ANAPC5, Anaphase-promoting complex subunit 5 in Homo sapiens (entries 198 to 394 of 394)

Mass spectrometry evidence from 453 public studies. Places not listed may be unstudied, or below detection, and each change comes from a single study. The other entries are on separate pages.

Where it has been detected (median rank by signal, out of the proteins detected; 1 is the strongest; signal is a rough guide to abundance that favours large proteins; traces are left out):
HUVEC  rank 4300 of 8500 (3 studies, 4100 to 5500)
Ewing sarcoma cells  rank 4000 of 7300 (1 study)
mesenchymal stem cells  rank 3900 of 6900 (2 studies, 3700 to 4100)
HepG2 cells  rank 4300 of 8200 (8 studies, middle half 3000 to 4500)
HaCaT cells  rank 4300 of 8400 (3 studies, 3300 to 4500)
SD-1 cells  rank 3600 of 5700 (1 study)
MRC-5 cells (Homo sapiens with Simian adenovirus Y25 with Severe acute respiratory syndrome coronavirus 2)  rank 3600 of 5900 (1 study)
SaOS-2 cells  rank 3900 of 7000 (1 study)
cardiac endothelial cells  rank 4300 of 8400 (1 study)
testis  rank 3600 of 5700 (1 study)
THP-1 cells (Homo sapiens with Semliki Forest virus)  rank 3300 of 4900 (1 study)
osteoblasts  rank 4000 of 7100 (1 study)
liver sinusoidal endothelial cells  rank 3900 of 6800 (1 study)
A549 cells (Homo sapiens with Simian adenovirus Y25 with Severe acute respiratory syndrome coronavirus 2)  rank 3800 of 6400 (1 study)
pancreatic tumor  rank 4300 of 8200 (2 studies, 3500 to 5100)
TT cells  rank 4300 of 8100 (1 study)
Caco-2 cells (Homo sapiens with Severe acute respiratory syndrome coronavirus 2)  rank 3800 of 6300 (2 studies, 3600 to 3900)
MDA-MB-468 cells  rank 3900 of 6700 (3 studies, 2600 to 4000)
CD4+ CAR-T cells  rank 3400 of 5100 (1 study)
kidney endothelial cells  rank 4400 of 8500 (1 study)
brain endothelial cells  rank 4400 of 8500 (1 study)
iPSC-derived neurons  rank 4300 of 8200 (2 studies, 3800 to 4900)
SNU-423 cells  rank 3900 of 6600 (1 study)
A375R cells  rank 3600 of 5600 (1 study)
aortic endothelial cells  rank 4500 of 8600 (1 study)
MOLT-4 cells  rank 3600 of 5600 (2 studies, 3500 to 3700)
melanoma  rank 4100 of 7400 (2 studies, 3400 to 4800)
pericytes (Homo sapiens with Human immunodeficiency virus 1 with Severe acute respiratory syndrome coronavirus 2)  rank 3900 of 6500 (1 study)
HEK293T cells (Homo sapiens with Severe acute respiratory syndrome coronavirus 2)  rank 3500 of 5200 (1 study)
H441 cells  rank 4300 of 7700 (2 studies, 3900 to 4600)
placenta barrier model  rank 4100 of 7000 (1 study)
Huh7 cells  rank 4200 of 7600 (7 studies, 2500 to 4700)
glioblastoma cells  rank 4500 of 8700 (2 studies, 4400 to 4600)
lung endothelial cells  rank 4500 of 8500 (1 study)
SK-MEL-2 cells  rank 3900 of 6600 (1 study)
MRC-5 cells  rank 3700 of 5900 (1 study)
iPSC-derived neural cells  rank 4400 of 8300 (1 study)
SKM-1 cells  rank 3800 of 6000 (1 study)
A549-hACE2 cells (Homo sapiens with Severe acute respiratory syndrome coronavirus 2)  rank 4000 of 6700 (1 study)
iPSC-derived cardiomyocytes  rank 4500 of 8600 (2 studies, 3800 to 5300)
memory T cells  rank 3600 of 5500 (1 study)
A549-hACE2 cells  rank 4000 of 6700 (1 study)
pericytes (Homo sapiens with Severe acute respiratory syndrome coronavirus 2)  rank 4000 of 6500 (1 study)
colon cancer cells  rank 3900 of 6100 (1 study)
pluripotent stem cells  rank 3700 of 5600 (1 study)
peripheral blood leukemia cells  rank 3700 of 5600 (2 studies, 3600 to 3800)
Calu-3 cells (Homo sapiens with Severe acute respiratory syndrome coronavirus 2)  rank 4300 of 7400 (3 studies, 4100 to 4400)
tumor pericytes  rank 3700 of 5600 (1 study)
Merkel cell carcinoma xenograft tumor (Homo sapiens with Mus musculus)  rank 5100 of 11000 (1 study)
DU145 cells  rank 3900 of 6000 (1 study)
peripheral blood AML blasts  rank 3700 of 5500 (1 study)
gastric cancer cell lines  rank 4300 of 7500 (1 study)
kidney cortex  rank 3900 of 6200 (1 study)
KCNR cells  rank 4700 of 8700 (1 study)
ME-1 cells  rank 3800 of 5800 (1 study)
skin tumor  rank 4100 of 6500 (1 study)
EA.hy926 cells  rank 4500 of 7900 (2 studies, 4300 to 4700)
liver endothelial cells  rank 4600 of 8400 (1 study)
A549 cells (Homo sapiens with Influenza B virus)  rank 3700 of 5300 (1 study)
Panc-1 cells  rank 4200 of 6800 (4 studies, 2900 to 5100)
mobilized peripheral blood CD34+ cells  rank 4600 of 8300 (1 study)
cancer-associated fibroblasts  rank 4200 of 6700 (2 studies, 3600 to 4800)
BT-474 cells  rank 4000 of 6100 (3 studies, 2100 to 4000)
SKOV3-IP1 cells  rank 4100 of 6300 (1 study)
blood outgrowth endothelial cells  rank 4700 of 8300 (1 study)
colorectal tumor  rank 4600 of 8000 (2 studies, 3400 to 5800)
KM12L4a cells  rank 3900 of 5600 (1 study)
HFFF-TERT fibroblasts  rank 4300 of 6900 (2 studies, 3800 to 4800)
NCI-H2030 cells  rank 4600 of 7900 (1 study)
neural progenitor cells  rank 4500 of 7500 (2 studies, 4200 to 4900)
MFM223 and MDA-MB-231 cells  rank 4400 of 6900 (1 study)
N/TERT-1 keratinocytes  rank 4300 of 6900 (1 study)
U-87 MG cells  rank 4700 of 7900 (2 studies, 4500 to 4900)
iPSC-derived midbrain progenitor cells  rank 4300 of 6700 (1 study)
CD34+ hematopoietic stem/progenitor cells  rank 4400 of 7000 (1 study)
MAST109 cells  rank 4900 of 8700 (1 study)
prostate cancer cells  rank 5200 of 9600 (1 study)
synovial membrane  rank 4400 of 7000 (1 study)
hepatic stellate cells  rank 4300 of 6400 (1 study)
KM12C cells  rank 4400 of 6800 (1 study)
HT-29 cells  rank 5100 of 9100 (3 studies, 4000 to 5900)
HFFF-TERT fibroblasts (Homo sapiens with Vaccinia virus)  rank 4500 of 6900 (2 studies, 3900 to 5100)
NCI-H1975 cells  rank 4800 of 7900 (1 study)
ovarian tumor  rank 4900 of 8100 (2 studies, 4300 to 5400)
liver spheroids  rank 4200 of 5900 (1 study)
dermal fibroblasts  rank 4600 of 7200 (2 studies, 3500 to 5700)
cholangiocytes  rank 4700 of 7500 (1 study)
breast tumor  rank 4500 of 6700 (1 study)
head and neck squamous cell carcinoma tumor  rank 5200 of 9200 (1 study)
KM12SM cells  rank 4500 of 6700 (1 study)
embryoid bodies  rank 4700 of 7200 (1 study)
MelJuSo cells  rank 4500 of 6700 (1 study)
CD8+ CAR-T cells  rank 4400 of 6400 (1 study)
BLM cells  rank 4900 of 7700 (1 study)
glioma stem cells  rank 5100 of 8500 (2 studies, 3900 to 6400)
MD55A3 cells  rank 4900 of 7700 (1 study)
SK-MEL-147 cells  rank 5000 of 8000 (1 study)
iPSC-derived astrocytes (Homo sapiens with JC polyomavirus)  rank 4900 of 7600 (1 study)
endothelial colony forming cells  rank 5100 of 8300 (1 study)
medulloblastoma  rank 4800 of 7200 (1 study)
iPSC-derived endothelial cells  rank 4600 of 6700 (1 study)
QBI-293 cells  rank 4700 of 7000 (1 study)
LNCaP AI cells  rank 4700 of 6700 (1 study)
iPSC-derived retinal pigment epithelium  rank 5000 of 7600 (1 study)
foreskin fibroblasts  rank 4900 of 7200 (1 study)
leukemic stem/progenitor cells  rank 5100 of 7800 (1 study)
microglia  rank 5000 of 7200 (1 study)
lung  rank 5800 of 9800 (2 studies, 5700 to 6000)
LP-1 cells  rank 5400 of 8100 (1 study)
LPS141 cells  rank 5500 of 8200 (1 study)
OPM-2 cells  rank 5500 of 8100 (1 study)
iPSC-derived dopaminergic neurons  rank 6100 of 8800 (1 study)

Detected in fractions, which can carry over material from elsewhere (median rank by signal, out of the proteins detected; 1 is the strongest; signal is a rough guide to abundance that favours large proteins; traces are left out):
THP-1 macrophages, lipid droplets  rank 420 of 1600 (1 study)
HEK293 cells, chromatin  rank 890 of 4500 (1 study)
spinal cord, synaptoneurosomes  rank 1500 of 5500 (1 study)
HEK293T cells, microsomes  rank 1900 of 6400 (1 study)

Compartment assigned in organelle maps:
nucleus  U2OS cells, CFBE41o- cells
cytosol, including cytoskeleton  HCC827 cells, NCI-H322 cells

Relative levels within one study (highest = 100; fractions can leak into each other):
RKO cells 100, induced pluripotent stem cells 50, HT-29 cells 36
NB4 cells 100, ML-2 cells 86, U-937 cells 76, SIG-M5 cells 74, down to SET-2 cells 33
COR-L24 cells 100, KYSE-270 cells 92, SU.86.86 cells 63, TT cells 33
A431 cells 100, K562 cells 96, SK-MEL-2 cells 82, MCF7 cells 74, down to LPS141 cells 48
MIA PaCa-2 cells 100, AsPC-1 cells 28, PANC-1 cells 22, Panc 10.05 cells 17, down to HPAC cells 13
fractions of neural stem cells: nucleus 100, whole 35, cytosol 26
fractions of HEK293T cells: microsomes 100, REEP5-positive ER membrane vesicles 58, whole 40
fractions of MDA-MB-231 cells: small extracellular vesicles 100, blebbisomes 61, large extracellular vesicles 56, motile vesicles 46

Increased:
MG132 vs untreated, in wild type [mitochondria isolated from human HEK293 cells]: 3.5x (n=3)
imatinib-resistant ImR vs parental K562, both drug-free [human K562 chronic myeloid leukemia cells and their imatinib-resistant derivative ImR]: 1.5x (n=4)
hepatocellular carcinoma tumor vs adjacent non-tumor tissue [liver tissue from patients with hepatocellular carcinoma]: 1.7x (n=124)

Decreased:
thalidomide-degrader-resistant vs parental [human A1847 ovarian cancer cells]: 1.5x (n=4)
cortical organoids (IDMA medium) vs undifferentiated iPSCs [10-week cortical organoids differentiated from human induced pluripotent stem cells vs human induced pluripotent stem cells (UCLiOO017-A-1 line)]: 4.4x (n=3)
cortical organoids (BrainPhys medium) vs undifferentiated iPSCs [10-week cortical organoids differentiated from human induced pluripotent stem cells vs human induced pluripotent stem cells (UCLiOO017-A-1 line)]: 3.1x (n=3)
HSV-1 infection 48 h vs 0 h [human gingival fibroblasts cultured in vitro]: 1.6x (n=3)
HSV-1 infection 72 h vs 0 h [human gingival fibroblasts cultured in vitro]: 1.8x (n=3)
indisulam (24 h) vs DMSO [human HCT116 cells]: 1.8x (n=6)
chronic heat stress 39 °C for 4 days vs 37 °C, Hsp90α knockout [human HEK293T cells]: 1.6x (n=3)
chronic heat stress 39 °C for 4 days vs 37 °C, Hsp90β knockout [human HEK293T cells]: 1.7x (n=3)
day 11 vs day 7 of culture [human hematopoietic stem cells cultured ex vivo]: quantified only in Day 7 (n=4)
DMAG-17 (3 days) vs untreated [proliferative early-passage human IMR90 lung fibroblasts]: 2.3x (n=3)
induced hepatocytes vs iPSCs, both control [induced hepatocytes differentiated from human iPSCs in culture vs human induced pluripotent stem cells]: 2.9x (n=5)
Ngn2-induced neurons (18 days) vs hiPSCs [human hiPSC-derived Ngn2-induced neurons vs human hiPSCs]: 2.4x (n=2)
day 6 vs day 0 of neuronal differentiation [H9 human embryonic stem cells differentiating into induced neurons by NGN2 induction]: 1.3x (n=2)
day 8 vs day 0 of neuronal differentiation [H9 human embryonic stem cells differentiating into induced neurons by NGN2 induction]: 1.3x (n=2)
day 10 vs day 0 of neuronal differentiation [H9 human embryonic stem cells differentiating into induced neurons by NGN2 induction]: 1.4x (n=2)
day 12 vs day 0 of neuronal differentiation [H9 human embryonic stem cells differentiating into induced neurons by NGN2 induction]: 1.5x (n=2)
9 days of differentiation vs undifferentiated iPSCs [human iPSC-derived NGN2-induced glial-free excitatory neurons (igNeurons) differentiated from iPSCs]: 2.8x (n=3)
day 40 neurons vs undifferentiated iPSCs [human iPSC-derived NGN2-induced glial-free excitatory neurons (igNeurons) differentiated from iPSCs]: 2.5x (n=3)
day 7 of neuronal induction vs undifferentiated iPSCs [human iPSC-derived cells carrying doxycycline-inducible NGN2, cultured feeder-free]: 1.7x (n=3)
day 14 of neuronal induction vs undifferentiated iPSCs [human iPSC-derived cells carrying doxycycline-inducible NGN2, cultured feeder-free]: 1.6x (n=3)
day 60 vs day 5 of maturation, wild type [human iPSC-derived cardiomyocytes]: 4.1x (n=3)
iPSC-derived endothelial cells (day 21) vs undifferentiated iPSCs [human iPSC-derived endothelial cells vs human induced pluripotent stem cells]: 1.9x (n=3)
day 17 of differentiation vs day 0 [human induced pluripotent stem cells differentiated into keratinocytes in culture]: 1.9x (n=5)
day 10 of neuronal differentiation vs undifferentiated iPSCs [human KOLF2.1J iPSCs differentiated into neurons in culture]: 1.8x (n=5)
day 21 of neuronal differentiation vs undifferentiated iPSCs [human KOLF2.1J iPSCs differentiated into neurons in culture]: 1.8x (n=5)
day 28 of neuronal differentiation vs undifferentiated iPSCs [human KOLF2.1J iPSCs differentiated into neurons in culture]: 1.9x (n=5)
day 5 vs day 0 of doxycycline-induced NGN3 differentiation [human NGN3-inducible iPSC-derived neurons (NGN3m line) differentiated in culture]: quantified only in Day 0 (n=3)
day 5 vs day 3 of doxycycline-induced NGN3 differentiation [human NGN3-inducible iPSC-derived neurons (NGN3m line) differentiated in culture]: quantified only in Day 3 (n=3)
day 4 of differentiation vs day 0 iPSCs [human Ff-I01 iPSCs differentiated into hepatocyte-like cells in 2D culture]: 1.4x (n=2)
day 7 of differentiation vs day 0 iPSCs [human Ff-I01 iPSCs differentiated into hepatocyte-like cells in 2D culture]: 1.9x (n=3)
day 9 of differentiation vs day 0 iPSCs [human Ff-I01 iPSCs differentiated into hepatocyte-like cells in 2D culture]: 1.8x (n=3)
day 11 of differentiation vs day 0 iPSCs [human Ff-I01 iPSCs differentiated into hepatocyte-like cells in 2D culture]: 2x (n=3); this study has 3 more such comparisons
basal-out suspension culture vs Matrigel culture, both in differentiation medium for 6 days [human jejunal enteroids derived from adult stem cells]: 3.4x (n=4)
day 15 of differentiation vs day 0, wild type [human LUHMES cells differentiated towards neurons in culture]: 2x (n=3)
TGF-β1 (10 days) vs untreated [human MCF10A cells]: 1.3x (n=2)
day 8 vs day 0 of neuronal induction, 2D culture [human ReNcell neural stem cells differentiated into neurons]: 1.5x (n=2)
day 18 vs day 0 of neuronal induction, 2D culture [human ReNcell neural stem cells differentiated into neurons]: 1.4x (n=2)
FT671 vs DMSO, undifferentiated [human SH-SY5Y neuroblastoma cells]: 1.5x (n=3)
500 nM decitabine vs untreated [human SKOV3-IP1 ovarian cancer cells]: 1.7x (n=3)
MZ1-resistant vs parental [human SUM159 breast cancer cells]: 1.9x (n=4)
aging vs control [human WI-38 fibroblast cells]: 1.8x

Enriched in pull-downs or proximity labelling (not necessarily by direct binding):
FLAG-SPSB1 pull-down vs empty vector pull-down [anti-FLAG pull-downs from human 293FT cells]: 13x (n=4)
3xFLAG-AMBRA1 pull-down vs 3xFLAG alone, both with pevonedistat [anti-FLAG pull-downs from human BT-16 atypical teratoid rhabdoid tumor cells]: 2.1x (n=5)
3xFLAG-AMBRA1 pull-down vs 3xFLAG alone, both with pevonedistat [anti-FLAG pull-downs from human CHLA-266 atypical teratoid rhabdoid tumor cells]: 2.2x (n=5)
anti-FLAG (FLAG-TCF7L1) pull-down vs IgG control [chromatin immunoprecipitates from doxycycline-induced human H9-TCF7L1 embryonic stem cells]: 27x (n=3)
anti-IGF2BP3 pull-down vs control IgG, DMSO vehicle [anti-IGF2BP3 or control IgG immunoprecipitates from human HCT116 cells]: quantified only in IGF2BP3 DMSO (n=3)
anti-IGF2BP3 pull-down vs control IgG, tunicamycin [anti-IGF2BP3 or control IgG immunoprecipitates from human HCT116 cells]: quantified only in IGF2BP3 tunicamycin (n=3)
anti-IGF2BP3 pull-down with RNase wash vs control IgG, DMSO vehicle [anti-IGF2BP3 or control IgG immunoprecipitates from human HCT116 cells]: quantified only in IGF2BP3 DMSO RNase (n=3)
H1.2 pull-down vs empty beads [Strep-Tactin pull-downs from human HEK293T cell lysate]: 270x (n=3)
BioID2-LRRK2 pull-down vs BioID2 tag alone [BioID2 streptavidin pull-downs from human HEK293T cells]: quantified only in BioID2-LRRK2 (n=9)
SLAP-Flag pull-down vs control pull-down [anti-Flag pull-downs from human SW620 colorectal cancer cells]: 4.9x (n=3)
RPA70 pull-down vs IgG control [anti-RPA70 immunoprecipitates from FACS-sorted G1-phase human U-2 OS FUCCI cells vs anti-IgG control immunoprecipitates from FACS-sorted G1-phase human U-2 OS FUCCI cells]: quantified only in RPA70 IP (n=4)

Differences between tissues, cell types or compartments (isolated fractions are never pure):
nucleus vs cytosol, resting cells [Homo sapiens CD4+ T cells]: 1.6x higher (n=3)
nuclear vs cytoplasmic fraction, mock-infected [Homo sapiens foreskin fibroblasts]: 3.7x higher (n=3)
microsomes vs cell lysate [human HEK293T cells expressing cleavable epitope-tagged REEP5]: 2.3x higher (n=3)
microsomes vs cell lysate [human HEK293T cells expressing cleavable epitope-tagged SEC61b]: 1.4x higher (n=3)
hiPS cells vs HEK293 cells, both carrying inducible KRAB-dCas9 [Homo sapiens]: 1.9x lower (n=3)
MoVes vs small EVs [extracellular vesicles from human MDA-MB-231 breast cancer cells]: 2.1x lower (n=3)
nucleus vs whole cell input [human neural stem cells]: 2.7x higher (n=4)
nucleus vs cytosol [human neural stem cells]: 3.6x higher (n=4)
RKO cells vs iPSCs [Homo sapiens]: 2x higher (n=3)

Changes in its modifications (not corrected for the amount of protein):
S195 phosphorylation (Q9UJX4): copanlisib plus subasumstat (24 h) vs vehicle control (24 h) [human pancreatic ductal adenocarcinoma cells]: 1.6x lower (n=3)
S195 phosphorylation (Q9UJX4): 4 days vs 0 min of differentiation [human pluripotent stem cells differentiating into cerebral organoids]: 1.8x lower (n=4)
S195 phosphorylation (Q9UJX4): 8 days vs 0 min of differentiation [human pluripotent stem cells differentiating into cerebral organoids]: 2.1x lower (n=4)
S221 phosphorylation (Q9UJX4): kinase-dead DYRK1A(K188R)-SFB vs wild-type DYRK1A-SFB overexpression [human RPE-1 retinal pigment epithelial cells]: 2x higher (n=4)
S221 phosphorylation (Q9UJX4): 8 days vs 0 min of differentiation [human pluripotent stem cells differentiating into cerebral organoids]: 1.7x higher (n=4)
S235 phosphorylation (Q9UJX4): DYRK1A(WT)-SFB overexpression vs parental [human RPE-1 retinal pigment epithelial cells]: 1.7x lower (n=4)
S235 phosphorylation (Q9UJX4): kinase-dead DYRK1A(K188R)-SFB vs wild-type DYRK1A-SFB overexpression [human RPE-1 retinal pigment epithelial cells]: 1.5x higher (n=4)